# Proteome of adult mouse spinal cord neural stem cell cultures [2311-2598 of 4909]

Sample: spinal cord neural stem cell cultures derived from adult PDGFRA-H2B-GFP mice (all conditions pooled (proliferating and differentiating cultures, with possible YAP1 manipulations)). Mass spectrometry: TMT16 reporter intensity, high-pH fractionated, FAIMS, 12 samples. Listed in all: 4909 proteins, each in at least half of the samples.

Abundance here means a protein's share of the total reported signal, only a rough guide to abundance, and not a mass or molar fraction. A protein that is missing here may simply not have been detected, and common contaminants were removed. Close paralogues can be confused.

| Rank | Gene | Accession | Protein name | Amount (ppm) |
| --- | --- | --- | --- | --- |
| 2311 | Sars2 | Q9JJL8 | Serine--tRNA ligase, mitochondrial | 71 |
| 2312 | Pld3 | O35405 | 5'-3' exonuclease PLD3 | 71 |
| 2313 | Atg7 | Q9D906 | Ubiquitin-like modifier-activating enzyme ATG7 | 70 |
| 2314 | Dcun1d1 | Q9QZ73 | DCN1-like protein 1 | 70 |
| 2315 | Blvrb | Q923D2 | Flavin reductase (NADPH) | 70 |
| 2316 | Atp2c1 | Q80XR2 | Calcium-transporting ATPase type 2C member 1 | 70 |
| 2317 | Sec14l2 | Q99J08 | SEC14-like protein 2 | 70 |
| 2318 | Mapre2 | Q8R001 | Microtubule-associated protein RP/EB family member 2 | 70 |
| 2319 | Cdc42bpb | Q7TT50 | Serine/threonine-protein kinase MRCK beta | 70 |
| 2320 | Arpp19 | P56212 | cAMP-regulated phosphoprotein 19 | 70 |
| 2321 | Tmem201 | A2A8U2 | Transmembrane protein 201 | 70 |
| 2322 | Creb1/Atf1 | Q01147 | Cyclic AMP-responsive element-binding protein 1 | 70 |
| 2323 | Frg1 | P97376 | Protein FRG1 | 70 |
| 2324 | Ak1 | Q9R0Y5 | Adenylate kinase isoenzyme 1 | 70 |
| 2325 | Usp11 | Q99K46 | Ubiquitin carboxyl-terminal hydrolase 11 | 70 |
| 2326 | Dip2b | Q3UH60 | Disco-interacting protein 2 homolog B | 69 |
| 2327 | Gstk1 | Q9DCM2 | Glutathione S-transferase kappa 1 | 69 |
| 2328 | Skic8 | Q9ERF3 | Superkiller complex protein 8 | 69 |
| 2329 | Sorcs2 | Q9EPR5 | VPS10 domain-containing receptor SorCS2 | 69 |
| 2330 | Sephs1 | Q8BH69 | Selenide, water dikinase 1 | 69 |
| 2331 | Mrps35 | Q8BJZ4 | Small ribosomal subunit protein mS35 | 69 |
| 2332 | Ints4 | Q8CIM8 | Integrator complex subunit 4 | 69 |
| 2333 | Map7d1 | A2AJI0 | MAP7 domain-containing protein 1 | 69 |
| 2334 | Prrc1 | Q3UPH1 | Protein PRRC1 | 69 |
| 2335 | Tmed9 | Q99KF1 | Transmembrane emp24 domain-containing protein 9 | 69 |
| 2336 | Ints7 | Q7TQK1 | Integrator complex subunit 7 | 69 |
| 2337 | Me2 | Q99KE1 | NAD-dependent malic enzyme, mitochondrial | 69 |
| 2338 | Soat1 | Q61263 | Sterol O-acyltransferase 1 | 69 |
| 2339 | Ehmt2 | Q9Z148 | Histone-lysine N-methyltransferase EHMT2 | 69 |
| 2340 | Zpr1 | Q62384 | Zinc finger protein ZPR1 | 69 |
| 2341 | Ntmt1 | Q8R2U4 | N-terminal Xaa-Pro-Lys N-methyltransferase 1 | 68 |
| 2342 | Rlbp1 | Q9Z275 | Retinaldehyde-binding protein 1 | 68 |
| 2343 | Pfdn2 | O70591 | Prefoldin subunit 2 | 68 |
| 2344 | Parg | O88622 | Poly(ADP-ribose) glycohydrolase | 68 |
| 2345 | Trappc12 | Q8K2L8 | Trafficking protein particle complex subunit 12 | 68 |
| 2346 | Acot7 | Q91V12 | Cytosolic acyl coenzyme A thioester hydrolase | 68 |
| 2347 | Bpnt2 | Q80V26 | Golgi-resident adenosine 3',5'-bisphosphate 3'-phosphatase | 68 |
| 2348 | Pigs | Q6PD26 | GPI-anchor transamidase component PIGS | 68 |
| 2349 | Stam2 | O88811 | Signal transducing adapter molecule 2 | 68 |
| 2350 | Lyar | Q08288 | Cell growth-regulating nucleolar protein | 68 |
| 2351 | Elp6 | Q8BK75 | Elongator complex protein 6 | 68 |
| 2352 | Prrc2a | Q7TSC1 | Protein PRRC2A | 68 |
| 2353 | Pym1 | Q8CHP5 | Partner of Y14 and mago | 68 |
| 2354 | Ndufaf2 | Q59J78 | NADH dehydrogenase [ubiquinone] 1 alpha subcomplex assembly factor 2 | 68 |
| 2355 | Ap3b2 | Q9JME5 | AP-3 complex subunit beta-2 | 67 |
| 2356 | Afg3l1 | Q920A7 | Mitochondrial inner membrane m-AAA protease component AFG3L1 | 67 |
| 2357 | Ubxn1 | Q922Y1 | UBX domain-containing protein 1 | 67 |
| 2358 | Dnmt3a | O88508 | DNA (cytosine-5)-methyltransferase 3A | 67 |
| 2359 | Nup62 | Q63850 | Nuclear pore glycoprotein p62 | 67 |
| 2360 | Ppm1l | Q8BHN0 | Protein phosphatase 1L | 67 |
| 2361 | Srsf9 | Q9D0B0 | Serine/arginine-rich splicing factor 9 | 67 |
| 2362 | Ubr1 | O70481 | E3 ubiquitin-protein ligase UBR1 | 67 |
| 2363 | Wdr46 | Q9Z0H1 | WD repeat-containing protein 46 | 67 |
| 2364 | Ipo4 | Q8VI75 | Importin-4 | 67 |
| 2365 | Scamp3 | O35609 | Secretory carrier-associated membrane protein 3 | 67 |
| 2366 | Pde2a | Q922S4 | cGMP-dependent 3',5'-cyclic phosphodiesterase | 67 |
| 2367 | Cnrip1 | Q5M8N0 | CB1 cannabinoid receptor-interacting protein 1 | 67 |
| 2368 | Tox4 | Q8BU11 | TOX high mobility group box family member 4 | 67 |
| 2369 | Hmgcr | Q01237 | 3-hydroxy-3-methylglutaryl-coenzyme A reductase | 67 |
| 2370 | Ufc1 | Q9CR09 | Ubiquitin-fold modifier-conjugating enzyme 1 | 66 |
| 2371 | Bccip | Q9CWI3 | BRCA2 and CDKN1A-interacting protein | 66 |
| 2372 | Ldah | Q8BVA5 | Lipid droplet-associated hydrolase | 66 |
| 2373 | Pdia5 | Q921X9 | Protein disulfide-isomerase A5 | 66 |
| 2374 | Chchd6 | Q91VN4 | MICOS complex subunit Mic25 | 66 |
| 2375 | B3glct | Q8BHT6 | Beta-1,3-glucosyltransferase | 66 |
| 2376 | Hdhd5 | Q91WM2 | Haloacid dehalogenase-like hydrolase domain-containing 5 | 66 |
| 2377 | Cdkn2aip | Q8BI72 | CDKN2A-interacting protein | 66 |
| 2378 | Ythdf1 | P59326 | YTH domain-containing family protein 1 | 66 |
| 2379 | Wdr37 | Q8CBE3 | WD repeat-containing protein 37 | 66 |
| 2380 | Vamp7 | P70280 | Vesicle-associated membrane protein 7 | 66 |
| 2381 | Yy1 | Q00899 | Transcriptional repressor protein YY1 | 65 |
| 2382 | Vps18 | Q8R307 | Vacuolar protein sorting-associated protein 18 homolog | 65 |
| 2383 | Capns1 | O88456 | Calpain small subunit 1 | 65 |
| 2384 | Tubgcp2 | Q921G8 | Gamma-tubulin complex component 2 | 65 |
| 2385 | Ssbp1 | Q9CYR0 | Single-stranded DNA-binding protein, mitochondrial | 65 |
| 2386 | Ndufb4 | Q9CQC7 | NADH dehydrogenase [ubiquinone] 1 beta subcomplex subunit 4 | 65 |
| 2387 | Slc1a4 | O35874 | Neutral amino acid transporter A | 65 |
| 2388 | Sap30bp | Q02614 | SAP30-binding protein | 65 |
| 2389 | Exoc1 | Q8R3S6 | Exocyst complex component 1 | 65 |
| 2390 | Terf2ip | Q91VL8 | Telomeric repeat-binding factor 2-interacting protein 1 | 65 |
| 2391 | Fgd2 | Q8BY35 | FYVE, RhoGEF and PH domain-containing protein 2 | 65 |
| 2392 | Gpr17 | Q6NS65 | Uracil nucleotide/cysteinyl leukotriene receptor | 65 |
| 2393 | Nifk | Q91VE6 | MKI67 FHA domain-interacting nucleolar phosphoprotein | 64 |
| 2394 | Aarsd1 | Q3THG9 | Alanyl-tRNA editing protein Aarsd1 | 64 |
| 2395 | Larp4 | Q8BWW4 | La-related protein 4 | 64 |
| 2396 | Paf1 | Q8K2T8 | RNA polymerase II-associated factor 1 homolog | 64 |
| 2397 | Bag2 | Q91YN9 | BAG family molecular chaperone regulator 2 | 64 |
| 2398 | Prmt3 | Q922H1 | Protein arginine N-methyltransferase 3 | 64 |
| 2399 | Utp3 | Q9JI13 | Something about silencing protein 10 | 64 |
| 2400 | Dag1 | Q62165 | Dystroglycan 1 | 64 |
| 2401 | Rufy2 | Q8R4C2 | RUN and FYVE domain-containing protein 2 | 64 |
| 2402 | Ppih | Q9D868 | Peptidyl-prolyl cis-trans isomerase H | 64 |
| 2403 | Gnpat | P98192 | Dihydroxyacetone phosphate acyltransferase | 64 |
| 2404 | Utp6 | Q8VCY6 | U3 small nucleolar RNA-associated protein 6 homolog | 64 |
| 2405 | Atp5f1d | Q9D3D9 | ATP synthase F(1) complex subunit delta, mitochondrial | 64 |
| 2406 | Utp20 | Q5XG71 | Small subunit processome component 20 homolog | 64 |
| 2407 | Elovl5 | Q8BHI7 | Very long chain fatty acid elongase 5 | 64 |
| 2408 | Arsb | P50429 | Arylsulfatase B | 64 |
| 2409 | Nkrf | Q8BY02 | NF-kappa-B-repressing factor | 64 |
| 2410 | Kat8 | Q9D1P2 | Histone acetyltransferase KAT8 | 64 |
| 2411 | Ivns1abp | Q920Q8 | Influenza virus NS1A-binding protein homolog | 64 |
| 2412 | Ndrg3 | Q9QYF9 | Protein NDRG3 | 64 |
| 2413 | Bag5 | Q8CI32 | BAG family molecular chaperone regulator 5 | 64 |
| 2414 | Aldh1l1 | Q8R0Y6 | Cytosolic 10-formyltetrahydrofolate dehydrogenase | 64 |
| 2415 | Cox15 | Q8BJ03 | Heme A synthase COX15 | 64 |
| 2416 | Prcc | Q9EQC8 | Papillary Renal Cell carcinoma (Translocation-associated) | 63 |
| 2417 | Exoc7 | O35250 | Exocyst complex component 7 | 63 |
| 2418 | Pex19 | Q8VCI5 | Peroxisomal biogenesis factor 19 | 63 |
| 2419 | Reep5 | Q60870 | Receptor expression-enhancing protein 5 | 63 |
| 2420 | Mfn2 | Q80U63 | Mitofusin-2 | 63 |
| 2421 | Src | P05480 | Proto-oncogene tyrosine-protein kinase Src | 63 |
| 2422 | Pdxp | P60487 | Chronophin | 63 |
| 2423 | Rexo2 | Q9D8S4 | Oligoribonuclease, mitochondrial | 63 |
| 2424 | Znf865 | Q3U3I9 | Zinc finger protein 865 | 63 |
| 2425 | Fads1 | Q920L1 | Acyl-CoA (8-3)-desaturase | 63 |
| 2426 | Chd7 | A2AJK6 | Chromodomain-helicase-DNA-binding protein 7 | 63 |
| 2427 | Ctnnd2 | O35927 | Catenin delta-2 | 63 |
| 2428 | Gripap1 | Q8VD04 | GRIP1-associated protein 1 | 63 |
| 2429 | Msra | Q9D6Y7 | Mitochondrial peptide methionine sulfoxide reductase | 63 |
| 2430 | Naglu | O88325 | Alpha-N-acetylglucosaminidase | 63 |
| 2431 | Krr1 | Q8BGA5 | KRR1 small subunit processome component homolog | 63 |
| 2432 | Gosr1 | O88630 | Golgi SNAP receptor complex member 1 | 63 |
| 2433 | Lims1 | Q99JW4 | LIM and senescent cell antigen-like-containing domain protein 1 | 63 |
| 2434 | Ilk | O55222 | Scaffold protein ILK | 63 |
| 2435 | Cux1 | P53564 | Homeobox protein cut-like 1 | 63 |
| 2436 | Dido1 | Q8C9B9 | Death-inducer obliterator 1 | 63 |
| 2437 | Cdk1 | P11440 | Cyclin-dependent kinase 1 | 63 |
| 2438 | Rab31 | Q921E2 | Ras-related protein Rab-31 | 62 |
| 2439 | Maz | P56671 | Myc-associated zinc finger protein | 62 |
| 2440 | Kifc1 | Q9QWT9 | Kinesin-like protein KIFC1 | 62 |
| 2441 | Polb | Q8K409 | DNA polymerase beta | 62 |
| 2442 | Tagln3 | Q9R1Q8 | Transgelin-3 | 62 |
| 2443 | Mfn1 | Q811U4 | Mitofusin-1 | 62 |
| 2444 | Fnta | Q61239 | Protein farnesyltransferase/geranylgeranyltransferase type-1 subunit alpha | 62 |
| 2445 | IntS13 | Q8QZV7 | Integrator complex subunit 13 | 62 |
| 2446 | Eloc | P83940 | Elongin-C | 62 |
| 2447 | Ndufaf1 | Q9CWX2 | Complex I intermediate-associated protein 30, mitochondrial | 62 |
| 2448 | Trim32 | Q8CH72 | E3 ubiquitin-protein ligase TRIM32 | 62 |
| 2449 | Gk | Q64516 | Glycerol kinase | 62 |
| 2450 | Ephb3 | P54754 | Ephrin type-B receptor 3 | 62 |
| 2451 | Pcm1 | Q9R0L6 | Pericentriolar material 1 protein | 62 |
| 2452 | Pusl1 | A2ADA5 | tRNA pseudouridine synthase-like 1 | 62 |
| 2453 | Gsr | P47791 | Glutathione reductase, mitochondrial | 62 |
| 2454 | Camk2g | Q923T9 | Calcium/calmodulin-dependent protein kinase type II subunit gamma | 62 |
| 2455 | Mrps10 | Q80ZK0 | Small ribosomal subunit protein uS10m | 62 |
| 2456 | Ppp2r1b | Q7TNP2 | Serine/threonine-protein phosphatase 2A 65 kDa regulatory subunit A beta isoform | 62 |
| 2457 | Hsd17b8 | P50171 | (3R)-3-hydroxyacyl-CoA dehydrogenase | 62 |
| 2458 | Ctc1 | Q5SUQ9 | CST complex subunit CTC1 | 62 |
| 2459 | Golph3 | Q9CRA5 | Golgi phosphoprotein 3 | 61 |
| 2460 | Rap2b/Rap2c/Rap2a | P61226 | Ras-related protein Rap-2b | 61 |
| 2461 | Exosc9 | Q9JHI7 | Exosome complex component RRP45 | 61 |
| 2462 | Crat | P47934 | Carnitine O-acetyltransferase | 61 |
| 2463 | Itpr2 | Q9Z329 | Inositol 1,4,5-trisphosphate-gated calcium channel ITPR2 | 61 |
| 2464 | Rab12 | P35283 | Ras-related protein Rab-12 | 61 |
| 2465 | Mrpl14 | Q9D1I6 | Large ribosomal subunit protein uL14m | 61 |
| 2466 | Znf322 | Q8BZ89 | Zinc finger protein 322 | 61 |
| 2467 | Nudt9 | Q8BVU5 | ADP-ribose pyrophosphatase, mitochondrial | 61 |
| 2468 | Csrp1 | P97315 | Cysteine and glycine-rich protein 1 | 61 |
| 2469 | Vps33b | P59016 | Vacuolar protein sorting-associated protein 33B | 61 |
| 2470 | Gtf2e2 | Q9D902 | General transcription factor IIE subunit 2 | 61 |
| 2471 | Cand2 | Q6ZQ73 | Cullin-associated NEDD8-dissociated protein 2 | 61 |
| 2472 | Pum2 | Q80U58 | Pumilio homolog 2 | 61 |
| 2473 | Rai1 | Q61818 | Retinoic acid-induced protein 1 | 61 |
| 2474 | Cdk7 | Q03147 | Cyclin-dependent kinase 7 | 61 |
| 2475 | Nars2 | Q8BGV0 | Asparaginyl-tRNA synthetase | 61 |
| 2476 | Mgst3 | Q9CPU4 | Glutathione S-transferase 3, mitochondrial | 61 |
| 2477 | Taco1 | Q8K0Z7 | Translational activator of cytochrome c oxidase 1 | 61 |
| 2478 | Nceh1 | Q8BLF1 | Neutral cholesterol ester hydrolase 1 | 60 |
| 2479 | Nfia | Q02780 | Nuclear factor 1 A-type | 60 |
| 2480 | Lmf1 | Q3U3R4 | Lipase maturation factor 1 | 60 |
| 2481 | Atad2b | E9Q166 | ATPase family, AAA domain containing 2B | 60 |
| 2482 | Lars2 | Q8VDC0 | Probable leucine--tRNA ligase, mitochondrial | 60 |
| 2483 | Kdm3a | Q6PCM1 | Lysine-specific demethylase 3A | 60 |
| 2484 | Wdr75 | Q3U821 | WD repeat-containing protein 75 | 60 |
| 2485 | Abraxas2 | Q3TCJ1 | BRISC complex subunit Abraxas 2 | 60 |
| 2486 | Bmi1/Pcgf2 | P25916 | Polycomb complex protein BMI-1 | 60 |
| 2487 | Sfr1 | Q8BP27 | Swi5-dependent recombination DNA repair protein 1 homolog | 60 |
| 2488 | Ero1a | Q8R180 | ERO1-like protein alpha | 60 |
| 2489 | Mepce | Q8K3A9 | 7SK snRNA methylphosphate capping enzyme | 60 |
| 2490 | Nck1 | Q99M51 | SH2/SH3 adapter protein Nck1 | 60 |
| 2491 | Parn | Q8VDG3 | Poly(A)-specific ribonuclease PARN | 60 |
| 2492 | Ccnt1 | Q9QWV9 | Cyclin-T1 | 60 |
| 2493 | Add2 | Q9QYB8 | Beta-adducin | 60 |
| 2494 | Bms1 | Q6PGF5 | BMS1 homolog, ribosome assembly protein (Yeast) | 60 |
| 2495 | Septin5 | Q9Z2Q6 | Septin-5 | 60 |
| 2496 | Pank3/Pank2/Pank1 | Q8R2W9 | Pantothenate kinase 3 | 60 |
| 2497 | Erc2 | Q6PH08 | ERC protein 2 | 60 |
| 2498 | Nipsnap3b | Q9CQE1 | Protein NipSnap homolog 3B | 59 |
| 2499 | Akt2 | Q60823 | RAC-beta serine/threonine-protein kinase | 59 |
| 2500 | Tbce | Q8CIV8 | Tubulin-specific chaperone E | 59 |
| 2501 | Msi1 | Q61474 | RNA-binding protein Musashi homolog 1 | 59 |
| 2502 | Prkar2a | P12367 | cAMP-dependent protein kinase type II-alpha regulatory subunit | 59 |
| 2503 | Ptbp3 | Q8BHD7 | Polypyrimidine tract-binding protein 3 | 59 |
| 2504 | Emc3 | Q99KI3 | ER membrane protein complex subunit 3 | 59 |
| 2505 | Acot13 | Q9CQR4 | Acyl-coenzyme A thioesterase 13 | 59 |
| 2506 | Fez1 | Q8K0X8 | Fasciculation and elongation protein zeta-1 | 59 |
| 2507 | Mrpl20 | Q9CQL4 | Large ribosomal subunit protein bL20m | 59 |
| 2508 | Sc5d | O88822 | Lathosterol oxidase | 59 |
| 2509 | Oxr1 | Q4KMM3 | Oxidation resistance protein 1 | 59 |
| 2510 | Golga3 | P55937 | Golgin subfamily A member 3 | 59 |
| 2511 | Zmynd8 | A2A484 | Zinc finger, MYND-type containing 8 | 59 |
| 2512 | Lsm2 | O35900 | U6 snRNA-associated Sm-like protein LSm2 | 58 |
| 2513 | Rragc | Q99K70 | Ras-related GTP-binding protein C | 58 |
| 2514 | Rtn3 | Q9ES97 | Reticulon-3 | 58 |
| 2515 | Emc4 | Q9CZX9 | ER membrane protein complex subunit 4 | 58 |
| 2516 | Rela | Q04207 | Transcription factor p65 | 58 |
| 2517 | Ap2s1 | P62743 | AP-2 complex subunit sigma | 58 |
| 2518 | Scyl1 | Q9EQC5 | N-terminal kinase-like protein | 58 |
| 2519 | Sorbs1 | Q62417 | Sorbin and SH3 domain-containing protein 1 | 58 |
| 2520 | Tmem9b | Q9JJR8 | Transmembrane protein 9B | 58 |
| 2521 | Oplah | Q8K010 | 5-oxoprolinase | 58 |
| 2522 | Cstf2 | Q8BIQ5 | Cleavage stimulation factor subunit 2 | 58 |
| 2523 | Lancl2 | Q9JJK2 | LanC-like protein 2 | 58 |
| 2524 | Yeats4 | Q9CR11 | YEATS domain-containing protein 4 | 58 |
| 2525 | Brd7 | O88665 | Bromodomain-containing protein 7 | 58 |
| 2526 | Gtf3c3 | Q3TMP1 | General transcription factor IIIC, polypeptide 3 | 58 |
| 2527 | Brd2 | Q7JJ13 | Bromodomain-containing protein 2 | 58 |
| 2528 | Padi2 | Q08642 | Protein-arginine deiminase type-2 | 58 |
| 2529 | Aaas | P58742 | Aladin | 58 |
| 2530 | Chmp3 | Q9CQ10 | Charged multivesicular body protein 3 | 58 |
| 2531 | Lman2l | P59481 | VIP36-like protein | 58 |
| 2532 | Pdcd10 | Q8VE70 | Programmed cell death protein 10 | 58 |
| 2533 | Spag7 | Q7TNE3 | Sperm-associated antigen 7 | 57 |
| 2534 | Mtmr10 | Q7TPM9 | Myotubularin-related protein 10 | 57 |
| 2535 | Mrps15 | Q9DC71 | Small ribosomal subunit protein uS15m | 57 |
| 2536 | Cd81 | P35762 | CD81 antigen | 57 |
| 2537 | Hmgn5 | Q9JL35 | High mobility group nucleosome-binding domain-containing protein 5 | 57 |
| 2538 | Rftn2 | Q8CHX7 | Raftlin-2 | 57 |
| 2539 | Erlec1 | Q8VEH8 | Endoplasmic reticulum lectin 1 | 57 |
| 2540 | Ttyh1 | Q9D3A9 | Protein tweety homolog 1 | 57 |
| 2541 | Nat8f1/Nat8/Nat8b-ps/… | Q9JIZ0 | N-acetyltransferase 8F1 | 57 |
| 2542 | Stx1b | P61264 | Syntaxin-1B | 57 |
| 2543 | Lyrm4 | Q8K215 | LYR motif-containing protein 4 | 57 |
| 2544 | Zc3h11a | Q6NZF1 | Zinc finger CCCH domain-containing protein 11A | 57 |
| 2545 | Ndufaf7 | Q9CWG8 | Protein arginine methyltransferase NDUFAF7, mitochondrial | 57 |
| 2546 | Vps4a | Q8VEJ9 | Vacuolar protein sorting-associated protein 4A | 57 |
| 2547 | Guk1 | Q64520 | Guanylate kinase | 57 |
| 2548 | Timm9 | Q9WV98 | Mitochondrial import inner membrane translocase subunit Tim9 | 57 |
| 2549 | Snrpd1 | P62315 | Small nuclear ribonucleoprotein Sm D1 | 57 |
| 2550 | Fam76b | Q80XP8 | Protein FAM76B | 57 |
| 2551 | Nol9 | Q3TZX8 | Polynucleotide 5'-hydroxyl-kinase NOL9 | 57 |
| 2552 | Selenoo | Q9DBC0 | Protein adenylyltransferase SelO, mitochondrial | 57 |
| 2553 | Hars2 | Q99KK9 | Histidine--tRNA ligase, mitochondrial | 57 |
| 2554 | Fdft1 | P53798 | Squalene synthase | 57 |
| 2555 | Hmbs | P22907 | Porphobilinogen deaminase | 56 |
| 2556 | Dlg1 | Q811D0 | Disks large homolog 1 | 56 |
| 2557 | Tpd52l2 | Q9CYZ2 | Tumor protein D54 | 56 |
| 2558 | Bola1 | Q9D8S9 | BolA-like protein 1 | 56 |
| 2559 | Fxr2 | Q9WVR4 | RNA-binding protein FXR2 | 56 |
| 2560 | Ethe1 | Q9DCM0 | Persulfide dioxygenase ETHE1, mitochondrial | 56 |
| 2561 | Arid1b | E9Q4N7 | AT-rich interactive domain-containing protein 1B | 56 |
| 2562 | Npc1 | O35604 | NPC intracellular cholesterol transporter 1 | 56 |
| 2563 | Wasl | Q91YD9 | Actin nucleation-promoting factor WASL | 56 |
| 2564 | Kpna2 | P52293 | Importin subunit alpha-1 | 56 |
| 2565 | Vcpip1 | Q8CDG3 | Deubiquitinating protein VCPIP1 | 56 |
| 2566 | Cdkal1 | Q91WE6 | Threonylcarbamoyladenosine tRNA methylthiotransferase | 56 |
| 2567 | Necap2 | Q9D1J1 | Adaptin ear-binding coat-associated protein 2 | 56 |
| 2568 | Rps6kb1 | Q8BSK8 | Ribosomal protein S6 kinase beta-1 | 56 |
| 2569 | Ddx50 | Q99MJ9 | ATP-dependent RNA helicase DDX50 | 56 |
| 2570 | Psmg1 | Q9JK23 | Proteasome assembly chaperone 1 | 56 |
| 2571 | Nelfb | Q8C4Y3 | Negative elongation factor B | 56 |
| 2572 | Lcmt1 | A0A0U1RNF2 | Leucine carboxyl methyltransferase 1 | 56 |
| 2573 | Abi1 | Q8CBW3 | Abl interactor 1 | 56 |
| 2574 | Mest | Q07646 | Mesoderm-specific transcript protein | 56 |
| 2575 | Skic2 | Q6NZR5 | Superkiller complex protein 2 | 56 |
| 2576 | Tbc1d5 | Q80XQ2 | TBC1 domain family member 5 | 56 |
| 2577 | Strbp | Q91WM1 | Spermatid perinuclear RNA-binding protein | 56 |
| 2578 | Ctdp1 | Q7TSG2 | RNA polymerase II subunit A C-terminal domain phosphatase | 55 |
| 2579 | Dtd1 | Q9DD18 | D-aminoacyl-tRNA deacylase 1 | 55 |
| 2580 | Tomm40l | Q9CZR3 | Mitochondrial import receptor subunit TOM40B | 55 |
| 2581 | Mrpl46 | Q9EQI8 | Large ribosomal subunit protein mL46 | 55 |
| 2582 | Luc7l | Q9CYI4 | Putative RNA-binding protein Luc7-like 1 | 55 |
| 2583 | Zbtb8os | Q505B7 | Protein archease | 55 |
| 2584 | Klc4 | Q9DBS5 | Kinesin light chain 4 | 55 |
| 2585 | Elmo1 | Q8BPU7 | Engulfment and cell motility protein 1 | 55 |
| 2586 | Rab4b | Q91ZR1 | Ras-related protein Rab-4B | 55 |
| 2587 | Pros1 | Q08761 | Vitamin K-dependent protein S | 55 |
| 2588 | Ptp4a2/Ptp4a1 | O70274 | Protein tyrosine phosphatase type IVA 2 | 55 |
| 2589 | Tmem230 | Q8CIB6 | Transmembrane protein 230 | 55 |
| 2590 | Pitpnc1 | Q8K4R4 | Cytoplasmic phosphatidylinositol transfer protein 1 | 55 |
| 2591 | Sh3bgrl3 | Q91VW3 | SH3 domain-binding glutamic acid-rich-like protein 3 | 55 |
| 2592 | Erlin1 | Q91X78 | Erlin-1 | 55 |
| 2593 | Csad | Q9DBE0 | Cysteine sulfinic acid decarboxylase | 55 |
| 2594 | Tbrg4 | Q91YM4 | FAST kinase domain-containing protein 4 | 55 |
| 2595 | Fibp | Q9JI19 | Acidic fibroblast growth factor intracellular-binding protein | 55 |
| 2596 | Lclat1 | Q3UN02 | Lysocardiolipin acyltransferase 1 | 55 |
| 2597 | Ufm1 | P61961 | Ubiquitin-fold modifier 1 | 55 |
| 2598 | Pcid2 | Q8BFV2 | PCI domain-containing protein 2 | 55 |